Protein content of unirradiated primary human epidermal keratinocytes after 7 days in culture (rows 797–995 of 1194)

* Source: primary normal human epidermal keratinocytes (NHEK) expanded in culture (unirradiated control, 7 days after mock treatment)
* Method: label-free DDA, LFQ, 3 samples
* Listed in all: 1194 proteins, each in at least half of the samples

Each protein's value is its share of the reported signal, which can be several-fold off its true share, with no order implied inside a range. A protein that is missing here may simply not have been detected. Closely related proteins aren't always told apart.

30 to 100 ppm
* ABCF1, ATP-binding cassette sub-family F member 1
* ABI1, Abl interactor 1
* ACAT1, Acetyl-CoA acetyltransferase, mitochondrial
* ACP1, Low molecular weight phosphotyrosine protein phosphatase
* ACSF2, Medium-chain acyl-CoA ligase ACSF2, mitochondrial
* ACSL1, Long-chain-fatty-acid--CoA ligase 1
* ACY1, Aminoacylase-1
* AHSA1, Activator of 90 kDa heat shock protein ATPase homolog 1
* AIFM1, Apoptosis-inducing factor 1, mitochondrial
* AIMP1, Aminoacyl tRNA synthase complex-interacting multifunctional protein 1
* AIMP2, Aminoacyl tRNA synthase complex-interacting multifunctional protein 2
* AK3, GTP:AMP phosphotransferase AK3, mitochondrial
* AKR1C3, Aldo-keto reductase family 1 member C3
* AKR7A2, Aflatoxin B1 aldehyde reductase member 2
* ALDH2, Aldehyde dehydrogenase, mitochondrial
* ALDH4A1, Delta-1-pyrroline-5-carboxylate dehydrogenase, mitochondrial
* ANXA11, Annexin A11
* ANXA6, Annexin A6
* AP2A1, AP-2 complex subunit alpha-1
* AP2M1, AP-2 complex subunit mu
* APP, Amyloid-beta precursor protein
* ARPC1A, Actin-related protein 2/3 complex subunit 1A
* ASAH1, Acid ceramidase
* ATP2B4, Plasma membrane calcium-transporting ATPase 4
* ATP5MF, ATP synthase F(0) complex subunit f, mitochondrial
* ATP6V1E1, V-type proton ATPase subunit E 1
* BTF3, Transcription factor BTF3
* BZW1, eIF5-mimic protein 2
* CARS1, Cysteine--tRNA ligase, cytoplasmic
* CBX3, Chromobox protein homolog 3
* CCN1, CCN family member 1
* CES2, Cocaine esterase
* CHCHD3, MICOS complex subunit MIC19
* CNBP, CCHC-type zinc finger nucleic acid binding protein
* CNN3, Calponin-3
* CSNK1A1/CSNK1A1L, Casein kinase I isoform alpha
* CSNK2A1/CSNK2A3, Casein kinase II subunit alpha
* CTPS1, CTP synthase 1
* CYB5R2, NADH-cytochrome b5 reductase 2
* CYCS, Cytochrome c
* CYFIP1, Cytoplasmic FMR1-interacting protein 1
* CYRIB, CYFIP-related Rac1 interactor B
* DDB1, DNA damage-binding protein 1
* DDX1, ATP-dependent RNA helicase DDX1
* DDX6, Probable ATP-dependent RNA helicase DDX6
* DHRS1, Dehydrogenase/reductase SDR family member 1
* DIAPH1, Protein diaphanous homolog 1
* DNAJB1, DnaJ homolog subfamily B member 1
* DNM2, Dynamin-2
* DPP9, Dipeptidyl peptidase 9
* EEA1, Early endosome antigen 1
* EHD2, EH domain-containing protein 2
* EHD4, EH domain-containing protein 4
* EIF2S2, Eukaryotic translation initiation factor 2 subunit 2
* EIF3D, Eukaryotic translation initiation factor 3 subunit D
* EIF3E, Eukaryotic translation initiation factor 3 subunit E
* EIF3I, Eukaryotic translation initiation factor 3 subunit I
* EIF4B, Eukaryotic translation initiation factor 4B
* EIF5B, Eukaryotic translation initiation factor 5B
* EPS8L2, Epidermal growth factor receptor kinase substrate 8-like protein 2
* ESYT1, Extended synaptotagmin-1
* EVPL, Envoplakin
* EWSR1, RNA-binding protein EWS
* F11R, Junctional adhesion molecule A
* F3, Tissue factor
* FAF2, FAS-associated factor 2
* FARSB, Phenylalanine--tRNA ligase beta subunit
* FBL, rRNA 2'-O-methyltransferase fibrillarin
* G3BP1, Ras GTPase-activating protein-binding protein 1
* GATD3, Glutamine amidotransferase-like class 1 domain-containing protein 3, mitochondrial
* GBA1, Lysosomal acid glucosylceramidase
* GBE1, 1,4-alpha-glucan-branching enzyme
* GET3, ATPase GET3
* GMFB, Glia maturation factor beta
* GMPR2, GMP reductase 2
* GNAS, Guanine nucleotide-binding protein G(s) subunit alpha isoforms short
* GNS, N-acetylglucosamine-6-sulfatase
* GORASP2, Golgi reassembly-stacking protein 2
* GOT1, Aspartate aminotransferase, cytoplasmic
* GPD2, Glycerol-3-phosphate dehydrogenase, mitochondrial
* GRPEL1, GrpE protein homolog 1, mitochondrial
* GSDME, Gasdermin-E
* GSPT1, Eukaryotic peptide chain release factor GTP-binding subunit ERF3A
* GUK1, Guanylate kinase
* GYS1, Glycogen [starch] synthase, muscle
* H1-0, Histone H1.0
* HARS1, Histidine--tRNA ligase, cytoplasmic
* HDLBP, Vigilin
* HMGB1/HMGB1P1, High mobility group protein B1
* HNRNPAB, Heterogeneous nuclear ribonucleoprotein A/B
* HNRNPDL, Heterogeneous nuclear ribonucleoprotein D-like
* HPRT1, Hypoxanthine-guanine phosphoribosyltransferase
* HYOU1, Hypoxia up-regulated protein 1
* IARS1, Isoleucine--tRNA ligase, cytoplasmic
* IGF2BP2, Insulin-like growth factor 2 mRNA-binding protein 2
* IGFL3, Insulin growth factor-like family member 3
* ILF3, Interleukin enhancer-binding factor 3
* IPO7, Importin-7
* ISG15, Ubiquitin-like protein ISG15
* ITGA3, Integrin alpha-3
* ITPR3, Inositol 1,4,5-trisphosphate-gated calcium channel ITPR3
* KLC1/KLC2, Kinesin light chain 1
* KRT23, Keratin, type I cytoskeletal 23
* LAMTOR1, Ragulator complex protein LAMTOR1
* LARS1, Leucine--tRNA ligase, cytoplasmic
* LGALS3BP, Galectin-3-binding protein
* LPXN, Leupaxin
* LRPPRC, Leucine-rich PPR motif-containing protein, mitochondrial
* LRRFIP1, Leucine-rich repeat flightless-interacting protein 1
* MANF, Mesencephalic astrocyte-derived neurotrophic factor
* MAP7D1, MAP7 domain-containing protein 1
* MAPK3, Mitogen-activated protein kinase 3
* MARS1, Methionine--tRNA ligase, cytoplasmic
* MAT2A, S-adenosylmethionine synthase isoform type-2
* MCTS1, Malignant T-cell-amplified sequence 1
* ME2, NAD-dependent malic enzyme, mitochondrial
* MEAK7, MTOR-associated protein MEAK7
* METAP1, Methionine aminopeptidase 1
* MICOS13, MICOS complex subunit MIC13
* MYH10, Myosin-10
* MYO18A, Unconventional myosin-XVIIIa
* MYO1C, Unconventional myosin-Ic
* MYO6, Unconventional myosin-VI
* NAGK, N-acetyl-D-glucosamine kinase
* NIPSNAP2, Protein NipSnap homolog 2
* NONO, Non-POU domain-containing octamer-binding protein
* NUDT5, ADP-sugar pyrophosphatase
* NXN, Nucleoredoxin
* OAS3, 2'-5'-oligoadenylate synthase 3
* OCIAD2, OCIA domain-containing protein 2
* OGA, Protein O-GlcNAcase
* PAFAH1B3, Platelet-activating factor acetylhydrolase IB subunit alpha1
* PDHA1, Pyruvate dehydrogenase E1 component subunit alpha, somatic form, mitochondrial
* PFDN2, Prefoldin subunit 2
* PHGDH, D-3-phosphoglycerate dehydrogenase
* PICALM, Phosphatidylinositol-binding clathrin assembly protein
* PIP4K2C, Phosphatidylinositol 5-phosphate 4-kinase type-2 gamma
* PITPNB, Phosphatidylinositol transfer protein beta isoform
* PNPO, Pyridoxine-5'-phosphate oxidase
* PPIF, Peptidyl-prolyl cis-trans isomerase F, mitochondrial
* PPP1R7, Protein phosphatase 1 regulatory subunit 7
* PPP3R1, Calcineurin subunit B type 1
* PRPS1/PRPS1L1, Ribose-phosphate pyrophosphokinase 1
* PSMB8, Proteasome subunit beta type-8
* PSMD10, 26S proteasome non-ATPase regulatory subunit 10
* PSMD5, 26S proteasome non-ATPase regulatory subunit 5
* PTPA, Serine/threonine-protein phosphatase 2A activator
* QARS1, Glutamine--tRNA ligase
* QDPR, Dihydropteridine reductase
* RAB5C, Ras-related protein Rab-5C
* RANGAP1, Ran GTPase-activating protein 1
* RBMX/RBMXL1, RNA-binding motif protein, X chromosome
* RDX, Radixin
* RPN2, Dolichyl-diphosphooligosaccharide--protein glycosyltransferase subunit 2
* RRAS, Ras-related protein R-Ras
* SAR1A, Small COPII coat GTPase SAR1A
* SCAMP2, Secretory carrier-associated membrane protein 2
* SCFD1, Sec1 family domain-containing protein 1
* SEC23A, Protein transport protein Sec23A
* SEPTIN8, Septin-8
* SGTA, Small glutamine-rich tetratricopeptide repeat-containing protein alpha
* SHMT2, Serine hydroxymethyltransferase, mitochondrial
* SLC16A1, Monocarboxylate transporter 1
* SLC25A24, Mitochondrial adenyl nucleotide antiporter SLC25A24
* SNRPB/SNRPN, Small nuclear ribonucleoprotein-associated proteins B and B'
* SNX3, Sorting nexin-3
* SORD, Sorbitol dehydrogenase
* SRM, Spermidine synthase
* SRSF2, Serine/arginine-rich splicing factor 2
* SRSF7, Serine/arginine-rich splicing factor 7
* STK24, Serine/threonine-protein kinase 24
* STX12, Syntaxin-12
* STXBP2, Syntaxin-binding protein 2
* SUB1, Activated RNA polymerase II transcriptional coactivator p15
* SUCLA2, Succinate--CoA ligase [ADP-forming] subunit beta, mitochondrial
* TAF15, TATA-binding protein-associated factor 2N
* TAP1, Antigen peptide transporter 1
* TARDBP, TAR DNA-binding protein 43
* TBCB, Tubulin-folding cofactor B
* TNS4, Tensin-4
* TOLLIP, Toll-interacting protein
* TP53I3, Quinone oxidoreductase PIG3
* TRIM28, Transcription intermediary factor 1-beta
* TRIP6, Thyroid receptor-interacting protein 6
* TSTD1, Thiosulfate:glutathione sulfurtransferase
* TTLL12, Tubulin--tyrosine ligase-like protein 12
* TXNDC5, Thioredoxin domain-containing protein 5
* UAP1, UDP-N-acetylhexosamine pyrophosphorylase
* UBE2K, Ubiquitin-conjugating enzyme E2 K
* UCHL1, Ubiquitin carboxyl-terminal hydrolase isozyme L1
* UCHL3, Ubiquitin carboxyl-terminal hydrolase isozyme L3
* UQCRC2, Cytochrome b-c1 complex subunit 2, mitochondrial
* USO1, General vesicular transport factor p115
* VTA1, Vacuolar protein sorting-associated protein VTA1 homolog
* WARS1, Tryptophan--tRNA ligase, cytoplasmic
* WASF2, Actin-binding protein WASF2
* WDR77, Methylosome protein WDR77
* XPNPEP1, Xaa-Pro aminopeptidase 1
* YARS1, Tyrosine--tRNA ligase, cytoplasmic